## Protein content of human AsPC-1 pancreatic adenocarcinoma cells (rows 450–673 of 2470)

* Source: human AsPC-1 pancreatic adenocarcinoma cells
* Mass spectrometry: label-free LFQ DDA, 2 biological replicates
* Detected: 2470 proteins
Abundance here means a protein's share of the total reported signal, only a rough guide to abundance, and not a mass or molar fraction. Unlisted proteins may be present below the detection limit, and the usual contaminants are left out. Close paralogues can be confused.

* Pyruvate dehydrogenase E1 component subunit beta, mitochondrial (PDHB) [0.034%]
* EH domain-containing protein 1 (EHD1) [0.034%]
* Catenin alpha-1 (CTNNA1) [0.034%]
* Complex I assembly factor ACAD9, mitochondrial (ACAD9) [0.033%]
* Puromycin-sensitive aminopeptidase (NPEPPS) [0.033%]
* Splicing factor 3B subunit 1 (SF3B1) [0.033%]
* Tryptophan--tRNA ligase, cytoplasmic (WARS1) [0.033%]
* 3-hydroxyacyl-CoA dehydrogenase type-2 (HSD17B10) [0.033%]
* Small ribosomal subunit protein eS28 (RPS28) [0.033%]
* Serine/arginine-rich splicing factor 7 (SRSF7) [0.033%]
* Small nuclear ribonucleoprotein Sm D3 (SNRPD3) [0.033%]
* Coatomer subunit gamma-1 (COPG1) [0.033%]
* Ras-related protein Rab-7a (RAB7A) [0.033%]
* RuvB-like 2 (RUVBL2) [0.033%]
* 2-oxoglutarate dehydrogenase complex component E1 (OGDH) [0.033%]
* Destrin (DSTN) [0.033%]
* Alkaline phosphatase, placental type (ALPP) [0.033%]
* Actin-related protein 2/3 complex subunit 3 (ARPC3) [0.033%]
* Glutamine--tRNA ligase (QARS1) [0.032%]
* Serum paraoxonase/arylesterase 2 (PON2) [0.032%]
* Small ribosomal subunit protein eS7 (RPS7) [0.032%]
* Guanine nucleotide-binding protein G(I)/G(S)/G(T) subunit beta-2 (GNB2) [0.032%]
* Phenylalanine--tRNA ligase beta subunit (FARSB) [0.032%]
* Uridine phosphorylase 1 (UPP1) [0.032%]
* Ras GTPase-activating protein-binding protein 1 (G3BP1) [0.032%]
* Reticulon-4 (RTN4) [0.032%]
* Galectin-3-binding protein (LGALS3BP) [0.032%]
* Vigilin (HDLBP) [0.032%]
* Tubulin alpha-1C chain (TUBA1C) [0.032%]
* Lamin-B2 (LMNB2) [0.032%]
* Serine/arginine-rich splicing factor 6 (SRSF6) [0.032%]
* Eukaryotic translation initiation factor 4H (EIF4H) [0.032%]
* Leucine--tRNA ligase, cytoplasmic (LARS1) [0.032%]
* Protein FAM3C (FAM3C) [0.032%]
* Enhancer of rudimentary homolog (ERH) [0.032%]
* Epithelial cell adhesion molecule (EPCAM) [0.032%]
* SERPINE1 mRNA-binding protein 1 (SERBP1) [0.031%]
* Hsc70-interacting protein (ST13/ST13P4/ST13P5) [0.031%]
* Dolichyl-diphosphooligosaccharide--protein glycosyltransferase subunit 2 (RPN2) [0.031%]
* Poly [ADP-ribose] polymerase 1 (PARP1) [0.031%]
* Vesicular integral-membrane protein VIP36 (LMAN2) [0.031%]
* Cytosolic non-specific dipeptidase (CNDP2) [0.031%]
* ADP-ribosylation factor 4 (ARF4) [0.031%]
* ATP-dependent RNA helicase DDX3X (DDX3X/DDX3Y) [0.031%]
* Aminoacyl tRNA synthase complex-interacting multifunctional protein 1 (AIMP1) [0.031%]
* SRA stem-loop-interacting RNA-binding protein, mitochondrial (SLIRP) [0.031%]
* Tyrosine--tRNA ligase, cytoplasmic (YARS1) [0.031%]
* 3-ketoacyl-CoA thiolase, mitochondrial (ACAA2) [0.031%]
* NHP2-like protein 1 (SNU13) [0.031%]
* Eukaryotic peptide chain release factor GTP-binding subunit ERF3A (GSPT1) [0.031%]
* Large ribosomal subunit protein eL22 (RPL22) [0.031%]
* Pyruvate dehydrogenase E1 component subunit alpha, somatic form, mitochondrial (PDHA1) [0.031%]
* Protein mono-ADP-ribosyltransferase PARP4 (PARP4) [0.031%]
* Nuclear migration protein nudC (NUDC) [0.031%]
* Cell adhesion molecule CEACAM6 (CEACAM6) [0.03%]
* Proteasome subunit alpha type-3 (PSMA3) [0.03%]
* Nascent polypeptide-associated complex subunit alpha, muscle-specific form (NACA) [0.03%]
* Large ribosomal subunit protein eL36 (RPL36) [0.03%]
* Large ribosomal subunit protein eL21 (RPL21) [0.03%]
* rRNA 2'-O-methyltransferase fibrillarin (FBL) [0.03%]
* Proteasome activator complex subunit 2 (PSME2) [0.03%]
* Actin-related protein 2/3 complex subunit 4 (ARPC4) [0.03%]
* Cell surface A33 antigen (GPA33) [0.03%]
* Calcium-regulated heat-stable protein 1 (CARHSP1) [0.03%]
* Peroxisomal multifunctional enzyme type 2 (HSD17B4) [0.03%]
* Pantetheinase (VNN1) [0.03%]
* Fumarate hydratase, mitochondrial (FH) [0.03%]
* Proteasome subunit alpha type-4 (PSMA4) [0.03%]
* Large ribosomal subunit protein eL20 (RPL18A) [0.03%]
* Ras-related protein Rab-1A (RAB1A) [0.029%]
* Small ribosomal subunit protein eS21 (RPS21) [0.029%]
* 3-hydroxyisobutyrate dehydrogenase, mitochondrial (HIBADH) [0.029%]
* Guanine nucleotide-binding protein G(i) subunit alpha-2 (GNAI2) [0.029%]
* Annexin A7 (ANXA7) [0.029%]
* Activated RNA polymerase II transcriptional coactivator p15 (SUB1) [0.029%]
* Pre-mRNA-processing-splicing factor 8 (PRPF8) [0.029%]
* Apoptosis-inducing factor 1, mitochondrial (AIFM1) [0.029%]
* AP-1 complex subunit beta-1 (AP1B1) [0.029%]
* Calpain-2 catalytic subunit (CAPN2) [0.029%]
* Pyridoxal kinase (PDXK) [0.029%]
* Valine--tRNA ligase (VARS1) [0.029%]
* Ran-specific GTPase-activating protein (RANBP1) [0.029%]
* Tubulin-specific chaperone A (TBCA) [0.028%]
* Actin-related protein 2/3 complex subunit 5 (ARPC5) [0.028%]
* Proteasome subunit beta type-1 (PSMB1) [0.028%]
* Protein S100-P (S100P) [0.028%]
* Tubulin alpha-4A chain (TUBA4A) [0.028%]
* Dolichyl-diphosphooligosaccharide--protein glycosyltransferase 48 kDa subunit (DDOST) [0.028%]
* Fibulin-1 (FBLN1) [0.028%]
* Pre-mRNA-processing factor 19 (PRPF19) [0.028%]
* sn-1-specific diacylglycerol lipase ABHD11 (ABHD11) [0.028%]
* Dihydrolipoyllysine-residue succinyltransferase component of 2-oxoglutarate dehydrogenase complex, mitochondrial (DLST) [0.028%]
* Non-selective voltage-gated ion channel VDAC3 (VDAC3) [0.027%]
* Vasodilator-stimulated phosphoprotein (VASP) [0.027%]
* KH domain-containing, RNA-binding, signal transduction-associated protein 1 (KHDRBS1) [0.027%]
* Sterol carrier protein 2 (SCP2) [0.027%]
* E3 ubiquitin/ISG15 ligase TRIM25 (TRIM25) [0.027%]
* Clathrin light chain A (CLTA) [0.027%]
* Nucleosome assembly protein 1-like 1 (NAP1L1) [0.027%]
* Inositol 1,4,5-trisphosphate-gated calcium channel ITPR3 (ITPR3) [0.027%]
* Splicing factor 3B subunit 2 (SF3B2) [0.027%]
* Protein POF1B (POF1B) [0.027%]
* Rab GDP dissociation inhibitor alpha (GDI1) [0.027%]
* Delta-1-pyrroline-5-carboxylate synthase (ALDH18A1) [0.026%]
* Dynamin-2 (DNM2) [0.026%]
* Microtubule-associated protein RP/EB family member 1 (MAPRE1) [0.026%]
* Band 4.1-like protein 1 (EPB41L1) [0.026%]
* 116 kDa U5 small nuclear ribonucleoprotein component (EFTUD2) [0.026%]
* Glutaminase kidney isoform, mitochondrial (GLS) [0.026%]
* Calumenin (CALU) [0.026%]
* Large ribosomal subunit protein uL2 (RPL8) [0.026%]
* Protein diaphanous homolog 1 (DIAPH1) [0.026%]
* Creatine kinase U-type, mitochondrial (CKMT1A) [0.026%]
* 26S proteasome non-ATPase regulatory subunit 11 (PSMD11) [0.026%]
* Lysosome-associated membrane glycoprotein 1 (LAMP1) [0.026%]
* Coronin-1C (CORO1C) [0.026%]
* Ras-related protein Rap-1b (RAP1B/RAP1BL) [0.026%]
* Alcohol dehydrogenase class-3 (ADH5) [0.026%]
* CAP-Gly domain-containing linker protein 2 (CLIP2) [0.026%]
* Cell division control protein 42 homolog (CDC42) [0.026%]
* Glyoxalase domain-containing protein 4 (GLOD4) [0.026%]
* Histone H2A.V (H2AZ2/H2AZ1) [0.025%]
* Phosphoglucomutase-1 (PGM1) [0.025%]
* RNA-binding protein 14 (RBM14) [0.025%]
* ADP-sugar pyrophosphatase (NUDT5) [0.025%]
* Na(+)/H(+) exchange regulatory cofactor NHE-RF1 (NHERF1) [0.025%]
* Sideroflexin-1 (SFXN1) [0.025%]
* Cytochrome c1, heme protein, mitochondrial (CYC1) [0.025%]
* Hippocalcin-like protein 1 (HPCAL1) [0.025%]
* Serpin B6 (SERPINB6) [0.025%]
* U5 small nuclear ribonucleoprotein 200 kDa helicase (SNRNP200) [0.025%]
* Medium-chain specific acyl-CoA dehydrogenase, mitochondrial (ACADM) [0.024%]
* Microtubule-associated protein 4 (MAP4) [0.024%]
* Nucleoprotein TPR (TPR) [0.024%]
* Putative heat shock protein HSP 90-beta 2 (HSP90AB2P) [0.024%]
* Cytidine deaminase (CDA) [0.024%]
* Nicotinamide phosphoribosyltransferase (NAMPT) [0.024%]
* Translationally-controlled tumor protein (TPT1) [0.024%]
* Interleukin-18 (IL18) [0.024%]
* Synaptosomal-associated protein 23 (SNAP23) [0.024%]
* ELAV-like protein 1 (ELAVL1) [0.024%]
* Eukaryotic translation initiation factor 4B (EIF4B) [0.024%]
* ATP synthase peripheral stalk subunit F6, mitochondrial (ATP5PF) [0.024%]
* ATP-dependent RNA helicase DDX1 (DDX1) [0.024%]
* Purine nucleoside phosphorylase (PNP) [0.024%]
* Inorganic pyrophosphatase 2, mitochondrial (PPA2) [0.024%]
* Calpastatin (CAST) [0.024%]
* Importin-5 (IPO5) [0.024%]
* Aldehyde dehydrogenase, dimeric NADP-preferring (ALDH3A1) [0.024%]
* Serine/threonine-protein phosphatase 2A catalytic subunit alpha isoform (PPP2CA) [0.024%]
* Cystatin-B (CSTB) [0.024%]
* Protein DEK (DEK) [0.024%]
* Transcription intermediary factor 1-beta (TRIM28) [0.024%]
* Paxillin (PXN) [0.024%]
* 26S proteasome regulatory subunit 7 (PSMC2) [0.023%]
* Golgi apparatus protein 1 (GLG1) [0.023%]
* Ras-related protein Rab-6A (RAB6A) [0.023%]
* Complement component 1 Q subcomponent-binding protein, mitochondrial (C1QBP) [0.023%]
* Large ribosomal subunit protein eL28 (RPL28) [0.023%]
* 26S proteasome regulatory subunit 10B (PSMC6) [0.023%]
* Beta-arrestin-1 (ARRB1) [0.023%]
* Aminopeptidase N (ANPEP) [0.023%]
* EF-hand domain-containing protein D2 (EFHD2) [0.023%]
* Serine/threonine-protein kinase PAK 2 (PAK2) [0.023%]
* ATP synthase F(1) complex subunit delta, mitochondrial (ATP5F1D) [0.023%]
* Elongin-B (ELOB) [0.023%]
* Aminoacylase-1 (ACY1) [0.023%]
* Septin-11 (SEPTIN11) [0.023%]
* Eukaryotic translation initiation factor 2 subunit 2 (EIF2S2) [0.023%]
* 3'(2'),5'-bisphosphate nucleotidase 1 (BPNT1) [0.022%]
* Lactoylglutathione lyase (GLO1) [0.022%]
* Four and a half LIM domains protein 2 (FHL2) [0.022%]
* General transcription factor II-I (GTF2I) [0.022%]
* Eukaryotic translation initiation factor 3 subunit I (EIF3I) [0.022%]
* Putative RNA-binding protein Luc7-like 2 (LUC7L2) [0.022%]
* Rho GTPase-activating protein 1 (ARHGAP1) [0.022%]
* Small ribosomal subunit protein eS27 (RPS27) [0.022%]
* Ladinin-1 (LAD1) [0.022%]
* Succinate--CoA ligase [ADP/GDP-forming] subunit alpha, mitochondrial (SUCLG1) [0.022%]
* UTP--glucose-1-phosphate uridylyltransferase (UGP2) [0.022%]
* UV excision repair protein RAD23 homolog B (RAD23B) [0.022%]
* Ribosome maturation protein SBDS (SBDS) [0.022%]
* Secernin-1 (SCRN1) [0.022%]
* Splicing factor U2AF 65 kDa subunit (U2AF2) [0.022%]
* Ubiquitin-like FUBI-ribosomal protein eS30 fusion protein (FAU) [0.022%]
* Serine/arginine-rich splicing factor 2 (SRSF2) [0.022%]
* Eukaryotic initiation factor 4A-III (EIF4A3) [0.022%]
* Signal recognition particle 14 kDa protein (SRP14) [0.022%]
* General vesicular transport factor p115 (USO1) [0.022%]
* Plakophilin-3 (PKP3) [0.022%]
* Epoxide hydrolase 1 (EPHX1) [0.022%]
* Cytochrome c oxidase subunit 2 (MT-CO2) [0.022%]
* Eukaryotic translation initiation factor 3 subunit E (EIF3E) [0.022%]
* Cysteine-rich protein 1 (CRIP1) [0.022%, seen in 1 of 2]
* Unconventional myosin-Id (MYO1D) [0.021%]
* ATP synthase peripheral stalk subunit b, mitochondrial (ATP5PB) [0.021%]
* Splicing factor 3A subunit 1 (SF3A1) [0.021%]
* Cysteine and glycine-rich protein 1 (CSRP1) [0.021%]
* Aspartate aminotransferase, cytoplasmic (GOT1) [0.021%]
* 4-trimethylaminobutyraldehyde dehydrogenase (ALDH9A1) [0.021%]
* Dipeptidyl peptidase 3 (DPP3) [0.021%]
* Insulin-like growth factor 2 mRNA-binding protein 3 (IGF2BP3) [0.021%]
* S-adenosylmethionine synthase isoform type-2 (MAT2A) [0.021%]
* Transferrin receptor protein 1 (TFRC) [0.021%]
* Eukaryotic translation initiation factor 3 subunit L (EIF3L) [0.021%]
* Thioredoxin domain-containing protein 17 (TXNDC17) [0.021%]
* U1 small nuclear ribonucleoprotein 70 kDa (SNRNP70) [0.021%]
* Transcription elongation factor A protein 1 (TCEA1) [0.021%]
* Insulin-like growth factor-binding protein 1 (IGFBP1) [0.021%]
* Heterogeneous nuclear ribonucleoprotein H3 (HNRNPH3) [0.021%]
* Mitotic interactor and substrate of PLK1 (MISP) [0.021%]
* Ras-related protein Rab-14 (RAB14) [0.021%]
* Extended synaptotagmin-1 (ESYT1) [0.021%]
* 6-phosphogluconolactonase (PGLS) [0.021%]
* Acyl-protein thioesterase 1 (LYPLA1) [0.021%]
* Small ribosomal subunit protein eS26 (RPS26/RPS26P11) [0.02%]
* Large ribosomal subunit protein eL31 (RPL31) [0.02%]
* Heterogeneous nuclear ribonucleoprotein U-like protein 1 (HNRNPUL1) [0.02%]
* Large ribosomal subunit protein eL38 (RPL38) [0.02%]
* RNA-binding protein 25 (RBM25) [0.02%]
* BolA-like protein 2 (BOLA2) [0.02%]
* NSFL1 cofactor p47 (NSFL1C) [0.02%]
* Small ribosomal subunit protein eS17 (RPS17) [0.02%]
* Protein S100-A13 (S100A13) [0.02%]